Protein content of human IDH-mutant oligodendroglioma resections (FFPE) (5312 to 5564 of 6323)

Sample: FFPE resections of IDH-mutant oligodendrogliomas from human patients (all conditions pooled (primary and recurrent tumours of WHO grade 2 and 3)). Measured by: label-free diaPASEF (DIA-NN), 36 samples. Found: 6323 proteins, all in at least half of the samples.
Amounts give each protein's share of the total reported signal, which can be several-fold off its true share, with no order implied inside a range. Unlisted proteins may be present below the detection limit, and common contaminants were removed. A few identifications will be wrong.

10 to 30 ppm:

| Symbol | Protein name |
| --- | --- |
| ABCA3 | Phospholipid-transporting ATPase ABCA3 |
| ABCD1 | ATP-binding cassette sub-family D member 1 |
| ABHD17B | Alpha/beta hydrolase domain-containing protein 17B |
| ACSS2 | Acetyl-coenzyme A synthetase, cytoplasmic |
| ADAM9 | Disintegrin and metalloproteinase domain-containing protein 9 |
| ADSS1 | Adenylosuccinate synthetase isozyme 1 |
| AFF4 | AF4/FMR2 family member 4 |
| AKAP5 | A-kinase anchor protein 5 |
| ANKRD44 | Serine/threonine-protein phosphatase 6 regulatory ankyrin repeat subunit B |
| AP5B1 | AP-5 complex subunit beta-1 |
| AP5Z1 | AP-5 complex subunit zeta-1 |
| APBA1 | Amyloid-beta A4 precursor protein-binding family A member 1 |
| ARB2A | Cotranscriptional regulator ARB2A |
| ARHGAP25 | Rho GTPase-activating protein 25 |
| ARHGAP44 | Rho GTPase-activating protein 44 |
| ARHGAP6 | Rho GTPase-activating protein 6 |
| ARL10 | ADP-ribosylation factor-like protein 10 |
| ARNT2 | Aryl hydrocarbon receptor nuclear translocator 2 |
| ASF1A | Histone chaperone ASF1A |
| ASIC4 | Acid-sensing ion channel 4 |
| ASXL2 | Putative Polycomb group protein ASXL2 |
| ATG13 | Autophagy-related protein 13 |
| ATP6V0A2 | V-type proton ATPase 116 kDa subunit a 2 |
| B3GLCT | Beta-1,3-glucosyltransferase |
| BBS1 | BBSome complex member BBS1 |
| BCAT1 | Branched-chain-amino-acid aminotransferase, cytosolic |
| BLTP2 | Bridge-like lipid transfer protein family member 2 |
| BRAF | Serine/threonine-protein kinase B-raf |
| C7 | Complement component C7 |
| C8orf33 | UPF0488 protein C8orf33 |
| C9orf72 | Guanine nucleotide exchange factor C9orf72 |
| CA14 | Carbonic anhydrase 14 |
| CACNG4 | Voltage-dependent calcium channel gamma-4 subunit |
| CALCRL | Calcitonin gene-related peptide type 1 receptor |
| CAV1 | Caveolin-1 |
| CCDC25 | Coiled-coil domain-containing protein 25 |
| CCDC91 | Coiled-coil domain-containing protein 91 |
| CD163 | Scavenger receptor cysteine-rich type 1 protein M130 |
| CD74 | HLA class II histocompatibility antigen gamma chain |
| CELSR2 | Cadherin EGF LAG seven-pass G-type receptor 2 |
| CES2 | Cocaine esterase |
| CFDP1 | Craniofacial development protein 1 |
| CHGB | Secretogranin-1 |
| CPPED1 | Serine/threonine-protein phosphatase CPPED1 |
| CRABP1 | Cellular retinoic acid-binding protein 1 |
| CRACDL | CRACD-like protein |
| CTH | Cystathionine gamma-lyase |
| CUEDC1 | CUE domain-containing protein 1 |
| CUL9 | Cullin-9 |
| CWF19L1 | CWF19-like protein 1 |
| CXADR | Coxsackievirus and adenovirus receptor |
| CYP27A1 | Sterol 26-hydroxylase, mitochondrial |
| DCAF16 | DDB1- and CUL4-associated factor 16 |
| DDX10 | Probable ATP-dependent RNA helicase DDX10 |
| DDX52 | Probable ATP-dependent RNA helicase DDX52 |
| DDX54 | ATP-dependent RNA helicase DDX54 |
| DEGS1 | Sphingolipid delta(4)-desaturase DES1 |
| DGCR8 | Microprocessor complex subunit DGCR8 |
| DGKE | Diacylglycerol kinase epsilon |
| DKK3 | Dickkopf-related protein 3 |
| DOCK11 | Dedicator of cytokinesis protein 11 |
| DOCK5 | Dedicator of cytokinesis protein 5 |
| DPY30 | Protein dpy-30 homolog |
| DTD2 | D-aminoacyl-tRNA deacylase 2 |
| DTX3 | Probable E3 ubiquitin-protein ligase DTX3 |
| DUS3L | tRNA-dihydrouridine(47) synthase [NAD(P)(+)]-like |
| DUSP12 | Dual specificity protein phosphatase 12 |
| EFNB1 | Ephrin-B1 |
| EFNB3 | Ephrin-B3 |
| EHMT2 | Histone-lysine N-methyltransferase EHMT2 |
| ELAVL4 | ELAV-like protein 4 |
| ELFN1 | Protein ELFN1 |
| EML2 | Echinoderm microtubule-associated protein-like 2 |
| ENPP2 | Autotaxin |
| EPHB3 | Ephrin type-B receptor 3 |
| ERO1B | ERO1-like protein beta |
| ESAM | Endothelial cell-selective adhesion molecule |
| ESRRA | Steroid hormone receptor ERR1 |
| EXOSC10 | Exosome complex component 10 |
| EXOSC8 | Exosome complex component RRP43 |
| FAM181B | Protein FAM181B |
| FASTKD5 | FAST kinase domain-containing protein 5, mitochondrial |
| FAT3 | Protocadherin Fat 3 |
| FBXL15 | F-box/LRR-repeat protein 15 |
| FBXO3 | F-box only protein 3 |
| FCGRT | IgG receptor FcRn large subunit p51 |
| FGF12 | Fibroblast growth factor 12 |
| FLCN | Folliculin |
| GALNT1 | Polypeptide N-acetylgalactosaminyltransferase 1 |
| GALT | Galactose-1-phosphate uridylyltransferase |
| GATC | Glutamyl-tRNA(Gln) amidotransferase subunit C, mitochondrial |
| GBA2 | Non-lysosomal glucosylceramidase |
| GID8 | Glucose-induced degradation protein 8 homolog |
| GMIP | GEM-interacting protein |
| GPAM | Glycerol-3-phosphate acyltransferase 1, mitochondrial |
| GPC2 | Glypican-2 |
| GPR155 | Lysosomal cholesterol signaling protein |
| GPT | Alanine aminotransferase 1 |
| GRID2 | Glutamate receptor ionotropic, delta-2 |
| GRIN2B | Glutamate receptor ionotropic, NMDA 2B |
| GRM3 | Metabotropic glutamate receptor 3 |
| GRSF1 | G-rich sequence factor 1 |
| GRWD1 | Glutamate-rich WD repeat-containing protein 1 |
| GSTA4 | Glutathione S-transferase A4 |
| GTDC1 | tRNA-queuosine alpha-mannosyltransferase |
| GTF2H4 | General transcription factor IIH subunit 4 |
| HDAC3 | Histone deacetylase 3 |
| HEXIM1 | Protein HEXIM1 |
| HIGD1A | HIG1 domain family member 1A, mitochondrial |
| HMGN1 | Non-histone chromosomal protein HMG-14 |
| IGSF9B | Protein turtle homolog B |
| ISLR | Immunoglobulin superfamily containing leucine-rich repeat protein |
| ITGA5 | Integrin alpha-5 |
| ITGAX | Integrin alpha-X |
| ITGB5 | Integrin beta-5 |
| JCAD | Junctional cadherin 5-associated protein |
| JMJD6 | Bifunctional arginine demethylase and lysyl-hydroxylase JMJD6 |
| JPT2 | Jupiter microtubule associated homolog 2 |
| KALRN | Kalirin |
| KAT7 | Histone acetyltransferase KAT7 |
| KCMF1 | E3 ubiquitin-protein ligase KCMF1 |
| KCTD5 | BTB/POZ domain-containing protein KCTD5 |
| KEAP1 | Kelch-like ECH-associated protein 1 |
| KIAA1549 | UPF0606 protein KIAA1549 |
| KLF13 | Krueppel-like factor 13 |
| KLHL11 | Kelch-like protein 11 |
| KMT2C | Histone-lysine N-methyltransferase 2C |
| LAMC3 | Laminin subunit gamma-3 |
| LARP4B | La-related protein 4B |
| LGALS8 | Galectin-8 |
| LMO7 | LIM domain only protein 7 |
| LPAR1 | Lysophosphatidic acid receptor 1 |
| LPIN2 | Phosphatidate phosphatase LPIN2 |
| LRRFIP1 | Leucine-rich repeat flightless-interacting protein 1 |
| MAP4K5 | Mitogen-activated protein kinase kinase kinase kinase 5 |
| MBD2 | Methyl-CpG-binding domain protein 2 |
| MED15 | Mediator of RNA polymerase II transcription subunit 15 |
| MEX3A | RNA-binding protein MEX3A |
| MFSD10 | Major facilitator superfamily domain-containing protein 10 |
| MICALL2 | MICAL-like protein 2 |
| MID1IP1 | Mid1-interacting protein 1 |
| MORF4L2 | Mortality factor 4-like protein 2 |
| MRPL34 | Large ribosomal subunit protein bL34m |
| MRPS16 | Small ribosomal subunit protein bS16m |
| MRPS6 | Small ribosomal subunit protein bS6m |
| MTRF1L | Peptide chain release factor 1-like, mitochondrial |
| NASP | Nuclear autoantigenic sperm protein |
| NAT10 | RNA cytidine acetyltransferase |
| NCBP3 | Nuclear cap-binding protein subunit 3 |
| NCF1 | Neutrophil cytosol factor 1 |
| NCKAP1L | Nck-associated protein 1-like |
| NECAP2 | Adaptin ear-binding coat-associated protein 2 |
| NFYC | Nuclear transcription factor Y subunit gamma |
| NIFK | MKI67 FHA domain-interacting nucleolar phosphoprotein |
| NLGN4Y | Neuroligin-4, Y-linked |
| NOA1 | Nitric oxide-associated protein 1 |
| NOC2L | Nucleolar complex protein 2 homolog |
| NOP16 | Nucleolar protein 16 |
| NPEPL1 | Probable aminopeptidase NPEPL1 |
| NR2C2AP | Nuclear receptor 2C2-associated protein |
| OGN | Mimecan |
| OSCP1 | Protein OSCP1 |
| OXA1L | Mitochondrial inner membrane protein OXA1L |
| PCDH10 | Protocadherin-10 |
| PCDHGC5 | Protocadherin gamma-C5 |
| PCID2 | PCI domain-containing protein 2 |
| PEX12 | Peroxisome assembly protein 12 |
| PIK3C2B | Phosphatidylinositol 4-phosphate 3-kinase C2 domain-containing subunit beta |
| PIK3CB | Phosphatidylinositol 4,5-bisphosphate 3-kinase catalytic subunit beta isoform |
| PIP4P2 | Type 2 phosphatidylinositol 4,5-bisphosphate 4-phosphatase |
| PITPNM2 | Membrane-associated phosphatidylinositol transfer protein 2 |
| PITPNM3 | Membrane-associated phosphatidylinositol transfer protein 3 |
| PLIN2 | Perilipin-2 |
| PLSCR1 | Phospholipid scramblase 1 |
| PNMA2 | Paraneoplastic antigen Ma2 |
| PPFIBP2 | Liprin-beta-2 |
| PPIL2 | RING-type E3 ubiquitin-protein ligase PPIL2 |
| PPP1R14B | Protein phosphatase 1 regulatory subunit 14B |
| PPP4R4 | Serine/threonine-protein phosphatase 4 regulatory subunit 4 |
| PSMG1 | Proteasome assembly chaperone 1 |
| PTPRK | Receptor-type tyrosine-protein phosphatase kappa |
| PYCARD | Apoptosis-associated speck-like protein containing a CARD |
| RABEPK | Rab9 effector protein with kelch motifs |
| RBBP9 | Serine hydrolase RBBP9 |
| RBCK1 | RanBP-type and C3HC4-type zinc finger-containing protein 1 |
| RBM27 | RNA-binding protein 27 |
| RCOR3 | REST corepressor 3 |
| RNGTT | mRNA-capping enzyme |
| RPS26 | Small ribosomal subunit protein eS26 |
| RRP7A | Ribosomal RNA-processing protein 7 homolog A |
| S1PR1 | Sphingosine 1-phosphate receptor 1 |
| SAMD1 | Sterile alpha motif domain-containing protein 1 |
| SCAF8 | SR-related and CTD-associated factor 8 |
| SDC4 | Syndecan-4 |
| SEC24D | Protein transport protein Sec24D |
| SERPINA5 | Plasma serine protease inhibitor |
| SETD1A | Histone-lysine N-methyltransferase SETD1A |
| SETDB1 | Histone-lysine N-methyltransferase SETDB1 |
| SEZ6 | Seizure protein 6 homolog |
| SF3B4 | Splicing factor 3B subunit 4 |
| SGSM1 | Small G protein signaling modulator 1 |
| SIN3B | Paired amphipathic helix protein Sin3b |
| SLC25A44 | Solute carrier family 25 member 44 |
| SLC25A51 | Mitochondrial nicotinamide adenine dinucleotide transporter SLC25A51 |
| SLC29A1 | Equilibrative nucleoside transporter 1 |
| SLC38A10 | Solute carrier family 38 member 10 |
| SLC4A8 | Electroneutral sodium bicarbonate exchanger 1 |
| SLC7A14 | Solute carrier family 7 member 14 |
| SMN1 | Survival motor neuron protein |
| SNX13 | Sorting nexin-13 |
| SNX32 | Sorting nexin-32 |
| SRPK1 | SRSF protein kinase 1 |
| SRRM1 | Serine/arginine repetitive matrix protein 1 |
| STK10 | Serine/threonine-protein kinase 10 |
| SYNPO2 | Synaptopodin-2 |
| SYT2 | Synaptotagmin-2 |
| SYT5 | Synaptotagmin-5 |
| TAF6 | Transcription initiation factor TFIID subunit 6 |
| TBC1D7 | TBC1 domain family member 7 |
| TELO2 | Telomere length regulation protein TEL2 homolog |
| THOC1 | THO complex subunit 1 |
| TIAM1 | Rho guanine nucleotide exchange factor TIAM1 |
| TMCC1 | Transmembrane and coiled-coil domains protein 1 |
| TMEM135 | Transmembrane protein 135 |
| TNS2 | Tensin-2 |
| TRAM1 | Translocating chain-associated membrane protein 1 |
| TRIOBP | TRIO and F-actin-binding protein |
| TRUB1 | Pseudouridylate synthase TRUB1 |
| TTBK1 | Tau-tubulin kinase 1 |
| TTC21B | Tetratricopeptide repeat protein 21B |
| TTYH2 | Protein tweety homolog 2 |
| TUSC3 | Dolichyl-diphosphooligosaccharide--protein glycosyltransferase subunit TUSC3 |
| TYMS | Thymidylate synthase |
| UBE2E2 | Ubiquitin-conjugating enzyme E2 E2 |
| UBQLN1 | Ubiquilin-1 |
| URGCP | Up-regulator of cell proliferation |
| USP35 | Ubiquitin carboxyl-terminal hydrolase 35 |
| UTP18 | U3 small nucleolar RNA-associated protein 18 homolog |
| UTP25 | U3 small nucleolar RNA-associated protein 25 homolog |
| UTP6 | U3 small nucleolar RNA-associated protein 6 homolog |
| VCAM1 | Vascular cell adhesion protein 1 |
| VRK1 | Serine/threonine-protein kinase VRK1 |
| WHR1 | Winged helix repair factor 1 |
| WWP2 | NEDD4-like E3 ubiquitin-protein ligase WWP2 |
| XPC | DNA repair protein complementing XP-C cells |
| YJU2 | Splicing factor YJU2 |
| YTHDC1 | YTH domain-containing protein 1 |
| ZC3H18 | Zinc finger CCCH domain-containing protein 18 |
| ZFP36L2 | mRNA decay activator protein ZFP36L2 |
| ZFTRAF1 | Zinc finger TRAF-type-containing protein 1 |
| ZFYVE19 | Abscission/NoCut checkpoint regulator |
| ZHX2 | Zinc fingers and homeoboxes protein 2 |
| ZNF529 | Zinc finger protein 529 |